Title: Polar metabolites in caecal contents of unstressed colonized germ-free mice (HILIC negative mode)

Germ-free C57BL/6J male mice were removed from isolators at weaning and colonized by housing on used bedding from conventional mice. Their caecal contents as unstressed adults were analysed for polar metabolites.

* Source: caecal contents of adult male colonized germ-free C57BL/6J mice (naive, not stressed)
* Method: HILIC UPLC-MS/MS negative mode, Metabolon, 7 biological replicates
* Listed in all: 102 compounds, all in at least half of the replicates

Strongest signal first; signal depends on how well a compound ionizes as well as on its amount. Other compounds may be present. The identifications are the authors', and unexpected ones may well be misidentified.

1. Glucose
2. Succinic acid
3. Xylose
4. Erythronic acid (tentative)
5. 3-Hydroxy-3-methylglutaric acid
6. Glyceric acid
7. Arabinose
8. Maltose
9. Sedoheptulose
10. Threonic acid
11. Ribose
12. Fumaric acid
13. Lactic acid
14. Fructose
15. N-Acetylaspartic acid
16. Glutaric acid
17. 2-Oxoglutaric acid
18. alpha-Ketoglutaramate (tentative)
19. 2-Keto-3-deoxygluconic acid  seen in 6 of 7
20. 3-Methyl-2-oxobutanoic acid
21. Arabonic acid or Xylonic acid
22. S-Sulfocysteine
23. N-Acetylalanine
24. Mannose
25. Ribulonic acid or Xylulonic acid or Lyxonic acid (tentative)
26. Methylsuccinic acid
27. Gluconic acid
28. Ribulose or Xylulose
29. myo-Inositol
30. Mannitol or Sorbitol
31. Glucuronic acid
32. 3,4-Dihydroxybutyric acid
33. Suberic acid
34. Orotic acid
35. Malonic acid
36. Pantoic acid
37. 2-Isopropylmalic acid
38. Maltotriose
39. Glucose 6-phosphate
40. Galactonic acid
41. 2-Hydroxyisovaleric acid
42. 3,5-Dihydroxyphenylpropionic acid
43. 2-Hydroxylignoceric acid (tentative)
44. Ribonic acid
45. Galacturonic acid
46. cis-Urocanic acid
47. 3-Hydroxyphenylacetic acid
48. Ethylmalonic acid
49. Homoserine
50. N2-Acetyllysine
51. Gentisic acid
52. Tricarballylic acid
53. Maltotetraose
54. Quinic acid
55. N6-Acetyllysine
56. 2,3-Dihydroxyisovaleric acid
57. 2-Hydroxybutyric acid or 2-Hydroxyisobutyric acid
58. 3-Hydroxyisovaleric acid
59. Salicylic acid
60. 2-Hydroxyadipic acid
61. 3-Hydroxybutyric acid
62. Methylmalonic acid
63. Mevalonic acid
64. 2,3-Dihydroxybutyric acid
65. 2,6-Dihydroxybenzoic acid
66. N-Formylanthranilic acid
67. 2,4-Dihydroxybutyric acid
68. Citraconic acid or Glutaconic acid
69. Pentonic acid (tentative)
70. Gulonic acid (tentative)
71. Arabitol or Xylitol
72. 3-(4-Hydroxyphenyl)lactic acid
73. 2,3-Dihydroxy-2-methylbutyric acid
74. 2-Hydroxy-4-(methylthio)butanoic acid
75. Mannonic acid (tentative)
76. 3,5-Dihydroxybenzoic acid
77. Pyruvic acid
78. 2-Hydroxyheptanoic acid (tentative)
79. 2-Hydroxyphenylacetic acid
80. Allantoin
81. 3-Methyladipic acid
82. Pimelic acid
83. Sucrose  seen in 4 of 7
84. chiro-Inositol
85. 3-Methylglutaric acid or 2-Methylglutaric acid  seen in 6 of 7
86. 3-Hydroxysuberic acid
87. Galactosylglycerol
88. 2,4,6-Trihydroxybenzoic acid
89. 3-Dehydroshikimic acid
90. N2,N6-Diacetyllysine
91. 3-Hydroxyadipic acid (tentative)  seen in 6 of 7
92. Adipic acid  seen in 5 of 7
93. Dimethylmalonic acid
94. Maleic acid
95. Hydantoin-5-propionic acid
96. Propionylglycine  seen in 5 of 7
97. Succinoyltaurine
98. 3-Methylglutaconic acid
99. N-Carbamoylaspartic acid  seen in 6 of 7
100. 2-O-Methylascorbic acid  seen in 5 of 7
101. Dihydroorotic acid
102. Ribitol  seen in 6 of 7

Glucose and succinic acid lead the list, followed by xylose, erythronic acid and 3-hydroxy-3-methylglutaric acid, a composition much like that of conventionally raised mice. Peak areas depend on ionization efficiency, so ranks are not direct measures of amount.